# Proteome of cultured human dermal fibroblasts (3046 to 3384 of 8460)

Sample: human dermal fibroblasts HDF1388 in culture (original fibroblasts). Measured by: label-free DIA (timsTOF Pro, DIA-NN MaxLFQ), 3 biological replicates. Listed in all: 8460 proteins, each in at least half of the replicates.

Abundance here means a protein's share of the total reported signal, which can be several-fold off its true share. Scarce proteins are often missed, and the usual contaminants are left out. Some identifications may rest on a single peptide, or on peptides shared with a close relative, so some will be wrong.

GSPT2: 53 ppm; DDB2: 53 ppm; CLEC3B: 53 ppm; COX20: 53 ppm; DRAP1: 53 ppm; MTREX: 53 ppm; JPH4: 53 ppm; TAOK3: 53 ppm; PALS2: 53 ppm; TRMT10C: 53 ppm; KCT2: 53 ppm; SLAIN2: 53 ppm; FAM114A2: 53 ppm; USP10: 53 ppm; FOXK1: 52 ppm; UXT: 52 ppm; NFYC: 52 ppm; CHST14: 52 ppm; UBE4A: 52 ppm.
FAM162A: 52 ppm; CBFB: 52 ppm; PDPR: 52 ppm; GCC2: 52 ppm; TFAM: 52 ppm; TMED1: 52 ppm; BCKDHB: 52 ppm; MT2A: 52 ppm; RIMOC1: 52 ppm; PRRC2C: 52 ppm, seen in 2 of 3; FCHSD1: 52 ppm; SSU72: 52 ppm; PRKD1: 52 ppm; NADK2: 52 ppm; FOSL2: 52 ppm; RAB30: 52 ppm; CNOT3: 52 ppm; MRPL22: 52 ppm; MAN2B2: 52 ppm.
PDPK1: 52 ppm; YIPF4: 52 ppm; PLA2G4A: 52 ppm; GLRX5: 52 ppm; SSH3: 52 ppm; TMEM11: 52 ppm; SMARCA2: 52 ppm; SYDE1: 52 ppm; YLPM1: 52 ppm; DDX24: 52 ppm; HOMER3: 52 ppm; HDAC2: 52 ppm; NFATC4: 52 ppm; SERINC3: 52 ppm; USP4: 52 ppm; GNG5: 51 ppm; CDK6: 51 ppm; PSMB10: 51 ppm; ZNF428: 51 ppm.
WASHC3: 51 ppm; BOP1: 51 ppm; MRPS6: 51 ppm; HGH1: 51 ppm; MRPS27: 51 ppm; ASPSCR1: 51 ppm; SPECC1L: 51 ppm; SIRT7: 51 ppm; LOXL4: 51 ppm; TMEM41B: 51 ppm; NUCKS1: 51 ppm; FAS: 51 ppm; TBC1D5: 51 ppm; H1-1: 51 ppm; PPFIA1: 51 ppm; PPP3R1: 51 ppm; ZZEF1: 51 ppm; PLXNA1: 51 ppm; NMD3: 51 ppm.
DCK: 51 ppm; CCBE1: 51 ppm; GMDS: 51 ppm; MINDY2: 51 ppm; CRBN: 51 ppm; SRPX: 51 ppm; HEMK2: 51 ppm; NAT1: 51 ppm; HAUS8: 51 ppm; SCD5: 51 ppm; C1R: 51 ppm; MTHFD2: 51 ppm; SMAD4: 51 ppm; FMN2: 51 ppm; MOGAT1: 51 ppm; ADO: 51 ppm; OTUD4: 51 ppm; LTN1: 51 ppm; LEMD3: 51 ppm.
ARIH1: 51 ppm; POLR2C: 51 ppm; ATP5MF: 51 ppm; RASA3: 51 ppm; CRELD1: 51 ppm; B4GALT4: 51 ppm; FUT11: 51 ppm; MRPL47: 51 ppm; KNOP1: 51 ppm; MAGEE1: 51 ppm; ZNF568: 50 ppm; SCYL2: 50 ppm; AKR1C4: 50 ppm; PIGU: 50 ppm; QTRT1: 50 ppm; SLC1A4: 50 ppm; RABGAP1: 50 ppm; INPP4B: 50 ppm; CBX1: 50 ppm.
UBL3: 50 ppm; SLC38A10: 50 ppm; FN3KRP: 50 ppm; RIN1: 50 ppm; MPHOSPH10: 50 ppm; EIF2D: 50 ppm; SMC2: 50 ppm; PLEKHF1: 50 ppm; CLUH: 50 ppm; TRAPPC8: 50 ppm; COMMD9: 50 ppm; LSM1: 50 ppm; ICAM1: 50 ppm; MRPL38: 50 ppm; PPP1R2: 50 ppm; CMAS: 50 ppm; NT5DC2: 50 ppm; LSG1: 50 ppm; CHRM5: 50 ppm.
HTRA2: 50 ppm; PWP2: 50 ppm; MAPRE2: 50 ppm; CBX5: 50 ppm; RBM15: 50 ppm; AFG2A: 50 ppm; BAG5: 50 ppm; UFSP2: 50 ppm; UBR1: 50 ppm; FLYWCH2: 50 ppm; GNG2: 50 ppm; AVEN: 50 ppm; RUSC2: 50 ppm; LYPLAL1: 50 ppm; ME2: 50 ppm; NTAN1: 50 ppm; LMAN2L: 50 ppm; TEP1: 50 ppm; RABAC1: 50 ppm.
RHBDD2: 50 ppm; SLC16A2: 50 ppm; CD46: 50 ppm; LGALS8: 50 ppm; NAPEPLD: 49 ppm; STK3: 49 ppm; AKT1: 49 ppm; SMIM20: 49 ppm; RASSF2: 49 ppm; GLMN: 49 ppm; NUP85: 49 ppm; TSPAN6: 49 ppm; MMGT1: 49 ppm; COX14: 49 ppm; POLRMT: 49 ppm; MTOR: 49 ppm; MCUB: 49 ppm; MINK1: 49 ppm; TSNAX: 49 ppm.
BTF3: 49 ppm; MAGI1: 49 ppm; GAK: 49 ppm; AMPH: 49 ppm; TRAF2: 49 ppm; POLD1: 49 ppm; DPT: 49 ppm; POLR2I: 49 ppm; VPS36: 49 ppm; PSMD10: 49 ppm; CDC42EP5: 49 ppm; MRPL53: 49 ppm; DCAF7: 49 ppm; MTFR1L: 49 ppm; WLS: 49 ppm; ICMT: 49 ppm; MRPL14: 49 ppm; MRPS18B: 49 ppm; FCHO2: 49 ppm.
ABCC4: 49 ppm; WDR43: 49 ppm; MFN2: 49 ppm; ERI3: 49 ppm; LSM4: 49 ppm; MFN1: 49 ppm; LZTFL1: 49 ppm; PRKD2: 49 ppm; DHX30: 49 ppm; HGSNAT: 49 ppm; TMEM205: 48 ppm; MRPL23: 48 ppm; NCBP2: 48 ppm; PSMG4: 48 ppm; TUBB4A: 48 ppm; UQCR11: 48 ppm; PTPRG: 48 ppm; GOLPH3L: 48 ppm; BRCC3: 48 ppm.
SEC22A: 48 ppm; HHAT: 48 ppm; PCDH9: 48 ppm; RMC1: 48 ppm; AHSA2P: 48 ppm; LPCAT3: 48 ppm; AAGAB: 48 ppm; DIP2B: 48 ppm; PIK3R4: 48 ppm; FDX1: 48 ppm; DCAF8: 48 ppm; PARP10: 48 ppm; SLC38A2: 48 ppm; CYP20A1: 48 ppm; TIMM8A: 48 ppm; SLFN5: 48 ppm; GADD45GIP1: 48 ppm; MRPL13: 48 ppm; RPAP3: 48 ppm.
ZNF474: 48 ppm; CTNNBL1: 48 ppm; TAP1: 48 ppm; DDI2: 48 ppm; METTL26: 48 ppm; PPP4R1: 48 ppm; PAK1: 48 ppm; VAMP5: 48 ppm; WNT5B: 48 ppm; MARCKSL1: 48 ppm; PTPN5: 48 ppm; XAB2: 48 ppm; ATAD1: 48 ppm; NLE1: 48 ppm; FRMD8: 47 ppm; TNFAIP2: 47 ppm; ARHGAP22: 47 ppm; BIN3: 47 ppm; CFAP20: 47 ppm.
PIN4: 47 ppm; NAV1: 47 ppm; MRI1: 47 ppm; SEC14L4: 47 ppm; SNRPC: 47 ppm; VPS37B: 47 ppm; RCAN2: 47 ppm; PC: 47 ppm; P4HTM: 47 ppm; COL4A1: 47 ppm; NMT2: 47 ppm; ZRANB2: 47 ppm; TRIM2: 47 ppm; RUSF1: 47 ppm; SFMBT2: 47 ppm; MAPK14: 47 ppm; ENDOD1: 47 ppm; RBM17: 47 ppm; AGO1: 47 ppm.
CELF2: 47 ppm; GUK1: 47 ppm; STAMBP: 47 ppm; NT5C3A: 47 ppm; EXOG: 47 ppm; PDCD2L: 47 ppm; BMPER: 47 ppm; SIRT2: 47 ppm; ABHD12: 47 ppm; CSTF3: 47 ppm; KHDRBS3: 47 ppm; NME2P1: 47 ppm; SUPT5H: 47 ppm; RAVER1: 47 ppm; MCCC1: 47 ppm; RANBP9: 47 ppm; KDELR3: 47 ppm; AARS2: 47 ppm; FNDC3A: 46 ppm.
TRIM4: 46 ppm; NXN: 46 ppm; HDGFL2: 46 ppm; CHD4: 46 ppm; RBCK1: 46 ppm; LDLR: 46 ppm; ARMCX1: 46 ppm; RRP1: 46 ppm; IMP3: 46 ppm; SIDT2: 46 ppm; PJA1: 46 ppm; RCOR2: 46 ppm; MICOS13: 46 ppm; PRTFDC1: 46 ppm; ASCC2: 46 ppm; CCDC88A: 46 ppm; ZC3HC1: 46 ppm; ERGIC2: 46 ppm; TUBGCP3: 46 ppm.
NUB1: 46 ppm; BAZ1A: 46 ppm; SLC12A2: 46 ppm; DOCK5: 46 ppm; BCAT2: 46 ppm; DOCK1: 46 ppm; EXOSC1: 46 ppm; PAPSS1: 46 ppm; MIX23: 46 ppm; GUSB: 46 ppm; CHERP: 46 ppm; CYP2U1: 46 ppm; ARHGAP35: 46 ppm; PCYOX1L: 46 ppm; CAPN7: 46 ppm; TSC22D2: 46 ppm; GIT1: 46 ppm; TBC1D2B: 46 ppm; ALDH3A1: 46 ppm.
AAMP: 46 ppm; TUBG1: 46 ppm; TBC1D24: 46 ppm; PMPCB: 46 ppm; UBE3A: 46 ppm; PEX5: 46 ppm; CDKN2AIP: 46 ppm; SRPK2: 46 ppm; RDH14: 46 ppm; LARP7: 46 ppm; LLPH: 46 ppm; WBP2: 46 ppm; PPIL1: 46 ppm; NPEPL1: 46 ppm; MICU1: 46 ppm; GATAD2B: 46 ppm.